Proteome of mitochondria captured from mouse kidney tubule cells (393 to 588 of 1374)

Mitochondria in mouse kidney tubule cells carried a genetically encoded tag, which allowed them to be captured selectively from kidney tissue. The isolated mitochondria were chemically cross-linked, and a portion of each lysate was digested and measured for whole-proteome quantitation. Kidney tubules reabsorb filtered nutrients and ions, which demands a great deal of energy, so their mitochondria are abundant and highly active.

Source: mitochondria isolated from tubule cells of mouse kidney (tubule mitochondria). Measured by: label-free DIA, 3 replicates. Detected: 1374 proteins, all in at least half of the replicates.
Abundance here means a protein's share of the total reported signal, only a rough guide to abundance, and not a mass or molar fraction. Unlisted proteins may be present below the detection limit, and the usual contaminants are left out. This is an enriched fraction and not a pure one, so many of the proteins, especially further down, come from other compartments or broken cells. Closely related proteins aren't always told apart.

Apmap (Adipocyte plasma membrane-associated protein): 0.026%, annotated in: membrane; Abcg2 (Broad substrate specificity ATP-binding cassette transporter ABCG2): 0.025%, annotated in: cell membrane and apical cell membrane; Cycs (Cytochrome c, somatic): 0.025%, annotated in: mitochondrion; Fmo2 (Dimethylaniline monooxygenase [N-oxide-forming] 2): 0.025%, annotated in: microsome membrane and endoplasmic reticulum; Ndrg1 (Protein NDRG1): 0.025%, annotated in: cytoplasm and cytosol; Cyp4b1 (Cytochrome P450 4B1): 0.025%, annotated in: endoplasmic reticulum and microsome membrane; H2bc7/H2bc14/H2bc3/… (Histone H2B type 1-F/J/L): 0.024%, annotated in: nucleus and chromosome; Lactb2 (Endoribonuclease LACTB2): 0.024%, annotated in: mitochondrion; Lamp1 (Lysosome-associated membrane glycoprotein 1): 0.024%, annotated in: lysosome and endosome membrane; Atp6v0a4 (V-type proton ATPase 116 kDa subunit a 4): 0.024%, annotated in: apical cell membrane and basolateral cell membrane; Abcb8 (Mitochondrial potassium channel ATP-binding subunit): 0.024%, annotated in: mitochondrion.
Pdk3 ([Pyruvate dehydrogenase (acetyl-transferring)] kinase isozyme 3, mitochondrial): 0.024%, annotated in: mitochondrion; Tubb4b (Tubulin beta-4B chain): 0.023%, annotated in: cytoplasm and cytoskeleton; Hsd3b5 (NADPH-dependent 3-keto-steroid reductase Hsd3b5): 0.023%, annotated in: endoplasmic reticulum and mitochondrion; Neu1 (Sialidase-1): 0.023%, annotated in: lysosome and cell membrane; Dhrs1 (Dehydrogenase/reductase SDR family member 1): 0.023%, annotated in: endoplasmic reticulum; Ctsf (Cathepsin F): 0.023%, annotated in: lysosome; Ndufa3 (NADH dehydrogenase [ubiquinone] 1 alpha subcomplex subunit 3): 0.023%, annotated in: mitochondrion; Pmpcb (Mitochondrial-processing peptidase subunit beta): 0.023%, annotated in: mitochondrion; Rdh16 (Retinol dehydrogenase 16): 0.023%, annotated in: endoplasmic reticulum and microsome membrane; Agps (Alkyldihydroxyacetonephosphate synthase, peroxisomal): 0.023%, annotated in: peroxisome; Ppt1 (Palmitoyl-protein thioesterase 1): 0.023%, annotated in: lysosome and secreted.
Entpd5 (Ectonucleoside triphosphate diphosphohydrolase 5): 0.023%, annotated in: endoplasmic reticulum and secreted; Sdr39u1 (Epimerase family protein SDR39U1): 0.022%; Pdk2 ([Pyruvate dehydrogenase (acetyl-transferring)] kinase isozyme 2, mitochondrial): 0.022%, annotated in: mitochondrion; Tm9sf2 (Transmembrane 9 superfamily member 2): 0.022%, annotated in: endosome membrane and Golgi; Macrod1 (ADP-ribose glycohydrolase MACROD1): 0.022%, annotated in: nucleus; Gns (N-acetylglucosamine-6-sulfatase): 0.022%, annotated in: lysosome; Ogdhl (2-oxoglutarate dehydrogenase-like, mitochondrial): 0.022%; Sacm1l (Phosphatidylinositol-3-phosphatase SAC1): 0.022%, annotated in: endoplasmic reticulum and Golgi; Echdc3 (Enoyl-CoA hydratase domain-containing protein 3, mitochondrial): 0.022%, annotated in: mitochondrion; Galns (N-acetylgalactosamine-6-sulfatase): 0.021%, annotated in: lysosome; Erp29 (Endoplasmic reticulum resident protein 29): 0.021%, annotated in: endoplasmic reticulum and melanosome.
Ugt3a1 (UDP-glucuronosyltransferase 3A1): 0.021%, annotated in: membrane; Aldob (Fructose-bisphosphate aldolase B): 0.021%, annotated in: cytoplasm and cytosol; Ssr4 (Translocon-associated protein subunit delta): 0.021%, annotated in: endoplasmic reticulum; Pmpca (Mitochondrial-processing peptidase subunit alpha): 0.021%, annotated in: mitochondrion; Ptcd3 (Small ribosomal subunit protein mS39): 0.021%, annotated in: mitochondrion; Mtch1 (Mitochondrial carrier homolog 1): 0.02%, annotated in: mitochondrion; Slc12a3 (Solute carrier family 12 member 3): 0.02%, annotated in: cell membrane and apical cell membrane; Mlec (Malectin): 0.02%, annotated in: endoplasmic reticulum; Retn (Resistin): 0.02%, annotated in: secreted; Cyp2j5 (Cytochrome P450 2J5): 0.02%, annotated in: endoplasmic reticulum and microsome membrane; Fdxr (NADPH:adrenodoxin oxidoreductase, mitochondrial): 0.02%, annotated in: mitochondrion.
Napa (Alpha-soluble NSF attachment protein): 0.02%, annotated in: cell membrane; Ak2 (Adenylate kinase 2, mitochondrial): 0.02%, annotated in: mitochondrion; Gm2a (Ganglioside GM2 activator): 0.02%, annotated in: lysosome; Slc5a10 (Sodium/mannose cotransporter SLC5A10): 0.02%, annotated in: apical cell membrane; Rab14 (Ras-related protein Rab-14): 0.02%, annotated in: recycling endosome and early endosome membrane; Atp6v1e1 (V-type proton ATPase subunit E 1): 0.02%, annotated in: apical cell membrane and cytoplasmic vesicle; Ces2c (Acylcarnitine hydrolase): 0.02%, annotated in: microsome and endoplasmic reticulum; Rab11b (Ras-related protein Rab-11B): 0.02%, annotated in: recycling endosome membrane and cytoplasmic vesicle; Plbd2 (Putative phospholipase B-like 2): 0.02%, annotated in: lysosome; Q8VE95 (UPF0598 protein C8orf82 homolog): 0.02%; Acot7 (Cytosolic acyl coenzyme A thioester hydrolase): 0.019%, annotated in: cytoplasm and cytosol.
Myo6 (Unconventional myosin-VI): 0.019%, annotated in: Golgi and nucleus; Gsr (Glutathione reductase, mitochondrial): 0.019%, annotated in: mitochondrion and cytoplasm; Tm9sf3 (Transmembrane 9 superfamily member 3): 0.019%, annotated in: membrane; Mrpl12 (Large ribosomal subunit protein bL12m): 0.019%, annotated in: mitochondrion; Ces1f (Carboxylesterase 1F): 0.019%, annotated in: lipid droplet and cytoplasm; Acox3 (Peroxisomal acyl-coenzyme A oxidase 3): 0.019%, annotated in: peroxisome; Pyroxd2 (Pyridine nucleotide-disulfide oxidoreductase domain-containing protein 2): 0.019%, annotated in: mitochondrion; Mrpl21 (Large ribosomal subunit protein bL21m): 0.019%, annotated in: mitochondrion; Nomo1 (BOS complex subunit NOMO1): 0.018%, annotated in: endoplasmic reticulum; Mlycd (Malonyl-CoA decarboxylase, mitochondrial): 0.018%, annotated in: cytoplasm and mitochondrion; Creg1 (Protein CREG1): 0.018%, annotated in: secreted.
Glb1l (Beta-galactosidase-1-like protein): 0.018%, annotated in: secreted; Amt (Aminomethyltransferase, mitochondrial): 0.018%, annotated in: mitochondrion; Mrps2 (Small ribosomal subunit protein uS2m): 0.018%, annotated in: mitochondrion; Lamp2 (Lysosome-associated membrane glycoprotein 2): 0.018%, annotated in: lysosome and endosome membrane; Glyctk (Glycerate kinase): 0.018%, annotated in: cytoplasm; Ndufa2 (NADH dehydrogenase [ubiquinone] 1 alpha subcomplex subunit 2): 0.017%, annotated in: mitochondrion; Gna13 (Guanine nucleotide-binding protein subunit alpha-13): 0.017%, annotated in: membrane and melanosome; Clpx (ATP-dependent clpX-like chaperone, mitochondrial): 0.017%, annotated in: mitochondrion; Gfm2 (Ribosome-releasing factor 2, mitochondrial): 0.017%, annotated in: mitochondrion; Oxsm (3-oxoacyl-[acyl-carrier-protein] synthase, mitochondrial): 0.017%, annotated in: mitochondrion; Lipa (Lysosomal acid lipase/cholesteryl ester hydrolase): 0.017%, annotated in: lysosome.
Enpep (Glutamyl aminopeptidase): 0.017%, annotated in: cell membrane; Timm50 (Mitochondrial import inner membrane translocase subunit TIM50): 0.017%, annotated in: mitochondrion; Hdhd5 (Haloacid dehalogenase-like hydrolase domain-containing 5): 0.017%; Fmo4 (Dimethylaniline monooxygenase [N-oxide-forming] 4): 0.017%, annotated in: microsome membrane and endoplasmic reticulum; Cfb (Complement factor B): 0.017%, annotated in: secreted and cell surface; Slc25a51 (Mitochondrial nicotinamide adenine dinucleotide transporter SLC25A51): 0.017%, annotated in: mitochondrion; Fuca1 (Tissue alpha-L-fucosidase): 0.016%, annotated in: lysosome; Coq5 (2-methoxy-6-polyprenyl-1,4-benzoquinol methylase, mitochondrial): 0.016%, annotated in: mitochondrion; Tha1 (L-threonine aldolase): 0.016%; Acaa1b (3-ketoacyl-CoA thiolase B, peroxisomal): 0.016%, annotated in: peroxisome; Mrps9 (Small ribosomal subunit protein uS9m): 0.016%, annotated in: mitochondrion.
Por (NADPH--cytochrome P450 reductase): 0.016%, annotated in: endoplasmic reticulum; Acaa1a (3-ketoacyl-CoA thiolase A, peroxisomal): 0.016%, annotated in: peroxisome; Mdh1 (Malate dehydrogenase, cytoplasmic): 0.016%, annotated in: cytoplasm and cytosol; Vti1b (Vesicle transport through interaction with t-SNAREs homolog 1B): 0.016%, annotated in: early endosome membrane and late endosome membrane; Vim (Vimentin): 0.016%, annotated in: cytoplasm and cytoskeleton; Txndc5 (Thioredoxin domain-containing protein 5): 0.016%, annotated in: endoplasmic reticulum; Tmt1a (Methyltransferase like 7A1): 0.016%; Tmed10 (Transmembrane emp24 domain-containing protein 10): 0.016%, annotated in: endoplasmic reticulum and Golgi; Cox7a1 (Cytochrome c oxidase subunit 7A1, mitochondrial): 0.016%, annotated in: mitochondrion; Gcnt1 (Beta-1,3-galactosyl-O-glycosyl-glycoprotein beta-1,6-N-acetylglucosaminyltransferase): 0.016%, annotated in: Golgi; Mrpl19 (Large ribosomal subunit protein bL19m): 0.016%, annotated in: mitochondrion.
Pck2 (Phosphoenolpyruvate carboxykinase [GTP], mitochondrial): 0.016%, annotated in: mitochondrion; Comtd1 (Catechol O-methyltransferase domain-containing protein 1): 0.016%, annotated in: membrane; Dnajc13 (DnaJ heat shock protein family (Hsp40) member C13): 0.016%; Pdk1 ([Pyruvate dehydrogenase (acetyl-transferring)] kinase isozyme 1, mitochondrial): 0.015%, annotated in: mitochondrion; Tmem126a (Transmembrane protein 126A): 0.015%, annotated in: mitochondrion; Prkcsh (Glucosidase 2 subunit beta): 0.015%, annotated in: endoplasmic reticulum; Lrpap1 (Alpha-2-macroglobulin receptor-associated protein): 0.015%, annotated in: rough endoplasmic reticulum lumen and endoplasmic reticulum; Isca2 (Iron-sulfur cluster assembly 2 homolog, mitochondrial): 0.015%, annotated in: mitochondrion; Rars2 (Probable arginine--tRNA ligase, mitochondrial): 0.015%, annotated in: mitochondrion; Mrpl4 (Large ribosomal subunit protein uL4m): 0.015%, annotated in: mitochondrion; Abcb7 (Iron-sulfur clusters transporter ABCB7, mitochondrial): 0.015%, annotated in: mitochondrion.
Gstz1 (Maleylacetoacetate isomerase): 0.015%, annotated in: cytoplasm; Gnb2 (Guanine nucleotide-binding protein G(I)/G(S)/G(T) subunit beta-2): 0.015%, annotated in: cytoplasm and perinuclear region; Atp6v1h (V-type proton ATPase subunit H): 0.014%, annotated in: cytoplasmic vesicle and clathrin-coated vesicle membrane; Folh1 (Glutamate carboxypeptidase 2): 0.014%, annotated in: cell membrane; Tbrg4 (FAST kinase domain-containing protein 4): 0.014%, annotated in: mitochondrion; Spr (Sepiapterin reductase): 0.014%, annotated in: cytoplasm; Naxd (ATP-dependent (S)-NAD(P)H-hydrate dehydratase): 0.014%, annotated in: mitochondrion; C1qbp (Complement component 1 Q subcomponent-binding protein, mitochondrial): 0.014%, annotated in: mitochondrion and nucleus; Hsd11b2 (11-beta-hydroxysteroid dehydrogenase type 2): 0.014%, annotated in: microsome and endoplasmic reticulum; Eci3 (Enoyl-CoA delta isomerase 3, peroxisomal): 0.014%, annotated in: peroxisome; Mrpl23 (Large ribosomal subunit protein uL23m): 0.014%, annotated in: mitochondrion.
Slirp (SRA stem-loop-interacting RNA-binding protein, mitochondrial): 0.014%, annotated in: mitochondrion and nucleus; Cyb5r3 (NADH-cytochrome b5 reductase 3): 0.014%, annotated in: endoplasmic reticulum and mitochondrion; Slc22a8 (Organic anion transporter 3): 0.014%, annotated in: basolateral cell membrane; Gng12 (Guanine nucleotide-binding protein G(I)/G(S)/G(O) subunit gamma-12): 0.014%, annotated in: cell membrane; Rhot1 (Mitochondrial Rho GTPase 1): 0.014%, annotated in: mitochondrion; Rab4b (Ras-related protein Rab-4B): 0.014%, annotated in: cell membrane and early endosome membrane; Aadac (Arylacetamide deacetylase): 0.014%, annotated in: endoplasmic reticulum and microsome membrane; Kgd4 (Alpha-ketoglutarate dehydrogenase component 4): 0.014%, annotated in: mitochondrion; Hba (Hemoglobin subunit alpha): 0.014%; Abca3 (Phospholipid-transporting ATPase ABCA3): 0.014%, annotated in: endosome and multivesicular body membrane; Mrpl39 (Large ribosomal subunit protein mL39): 0.014%, annotated in: mitochondrion.
Nhlrc3 (NHL repeat-containing protein 3): 0.013%; Abhd11 (sn-1-specific diacylglycerol lipase ABHD11): 0.013%, annotated in: mitochondrion; Agk (Acylglycerol kinase, mitochondrial): 0.013%, annotated in: mitochondrion; Prodh2 (Hydroxyproline dehydrogenase): 0.013%; Slc25a20 (Mitochondrial carnitine/acylcarnitine carrier protein): 0.013%, annotated in: mitochondrion; Bdh2 (Dehydrogenase/reductase SDR family member 6): 0.013%, annotated in: cytoplasm; Acss3 (Acyl-CoA synthetase short-chain family member 3, mitochondrial): 0.013%, annotated in: mitochondrion; Vcp (Transitional endoplasmic reticulum ATPase): 0.013%, annotated in: cytoplasm and cytosol; Cyb5b (Cytochrome b5 type B): 0.013%, annotated in: mitochondrion; Gk (Glycerol kinase): 0.013%, annotated in: mitochondrion and nucleus; Klk1 (Kallikrein-1): 0.013%.
Galc (Galactocerebrosidase): 0.013%, annotated in: lysosome; Ldhb (L-lactate dehydrogenase B chain): 0.013%, annotated in: cytoplasm and mitochondrion; Vnn1 (Pantetheinase): 0.013%, annotated in: cell membrane; Tmed9 (Transmembrane emp24 domain-containing protein 9): 0.013%, annotated in: endoplasmic reticulum and Golgi; Aldh3a2 (Aldehyde dehydrogenase family 3 member A2): 0.013%, annotated in: membrane and microsome membrane; Pdzk1ip1 (PDZK1-interacting protein 1): 0.012%, annotated in: apical cell membrane; Ecsit (Evolutionarily conserved signaling intermediate in Toll pathway, mitochondrial): 0.012%, annotated in: cytoplasm and nucleus; Tefm (Transcription elongation factor, mitochondrial): 0.012%, annotated in: mitochondrion; Hsd11b1 (11-beta-hydroxysteroid dehydrogenase 1): 0.012%, annotated in: endoplasmic reticulum; Crot (Peroxisomal carnitine O-octanoyltransferase): 0.012%, annotated in: peroxisome; Dhrs7b (Dehydrogenase/reductase SDR family member 7B): 0.012%, annotated in: endoplasmic reticulum.
Rab5c (Ras-related protein Rab-5C): 0.012%, annotated in: cell membrane and early endosome membrane; Coq7 (NADPH-dependent 3-demethoxyubiquinone 3-hydroxylase, mitochondrial): 0.012%, annotated in: mitochondrion; Slc25a45 (Solute carrier family 25 member 45): 0.012%, annotated in: mitochondrion; Prxl2a (Peroxiredoxin-like 2A): 0.012%, annotated in: cytoplasm and secreted; Rnaset2a/Rnaset2b (Ribonuclease T2-A): 0.012%, annotated in: secreted and lysosome; Mrps30 (Large ribosomal subunit protein mL65): 0.012%, annotated in: mitochondrion; Actn4 (Alpha-actinin-4): 0.012%, annotated in: nucleus and cytoplasm; Pcyox1 (Prenylcysteine oxidase 1): 0.012%, annotated in: lysosome; Tmem65 (Transmembrane protein 65): 0.012%, annotated in: cell membrane and mitochondrion; Eef1a1 (Elongation factor 1-alpha 1): 0.012%, annotated in: cytoplasm and nucleus; Pld3 (5'-3' exonuclease PLD3): 0.012%, annotated in: endoplasmic reticulum and lysosome.
Rab2a (Ras-related protein Rab-2A): 0.012%, annotated in: endoplasmic reticulum and melanosome; Napsa (Napsin-A): 0.012%, annotated in: secreted; Taco1 (Translational activator of cytochrome c oxidase 1): 0.012%, annotated in: mitochondrion; Serpinh1 (Serpin H1): 0.012%, annotated in: endoplasmic reticulum; Acot4 (Peroxisomal succinyl-coenzyme A thioesterase): 0.012%, annotated in: peroxisome; Casr (Extracellular calcium-sensing receptor): 0.012%, annotated in: cell membrane; Erp44 (Endoplasmic reticulum resident protein 44): 0.011%, annotated in: endoplasmic reticulum; Fam162a (Protein FAM162A): 0.011%, annotated in: mitochondrion; Mmaa (Methylmalonic aciduria type A homolog, mitochondrial): 0.011%, annotated in: mitochondrion and cytoplasm; Plpbp (Pyridoxal phosphate homeostasis protein): 0.011%; Suox (Sulfite oxidase, mitochondrial): 0.011%, annotated in: mitochondrion.
Cpox (Oxygen-dependent coproporphyrinogen-III oxidase, mitochondrial): 0.011%, annotated in: mitochondrion; Alpl (Alkaline phosphatase, tissue-nonspecific isozyme): 0.011%, annotated in: cell membrane and extracellular vesicle membrane; Igfbp7 (Insulin-like growth factor-binding protein 7): 0.011%, annotated in: secreted; Mrpl14 (Large ribosomal subunit protein uL14m): 0.011%, annotated in: mitochondrion; Slc22a12 (Solute carrier family 22 member 12): 0.011%, annotated in: apical cell membrane; Adck1 (AarF domain-containing protein kinase 1): 0.011%, annotated in: mitochondrion; Qdpr (Dihydropteridine reductase): 0.011%; Lgals3bp (Galectin-3-binding protein): 0.011%, annotated in: secreted and extracellular space; Tmed4 (Transmembrane emp24 domain-containing protein 4): 0.011%, annotated in: endoplasmic reticulum; Sec61a1 (Protein transport protein Sec61 subunit alpha isoform 1): 0.011%, annotated in: endoplasmic reticulum; Afg1l (AFG1-like ATPase): 0.011%, annotated in: mitochondrion.
Iscu (Iron-sulfur cluster assembly enzyme ISCU): 0.011%, annotated in: mitochondrion; Apoa4 (Apolipoprotein A-IV): 0.011%, annotated in: secreted; Rmdn3 (Regulator of microtubule dynamics protein 3): 0.011%, annotated in: mitochondrion and cytoplasm; Sirt5 (NAD-dependent protein deacylase sirtuin-5, mitochondrial): 0.011%, annotated in: mitochondrion and cytoplasm; Hkdc1 (Hexokinase HKDC1): 0.011%, annotated in: cytoplasm and mitochondrion; Gnas (Guanine nucleotide-binding protein G(s) subunit alpha isoforms XLas): 0.011%, annotated in: cell membrane and apical cell membrane; Sirt3 (NAD-dependent protein deacetylase sirtuin-3): 0.011%, annotated in: mitochondrion and cytoplasm; Lman1 (Protein ERGIC-53): 0.011%, annotated in: endoplasmic reticulum and Golgi; Gstm1 (Glutathione S-transferase Mu 1): 0.01%, annotated in: cytoplasm.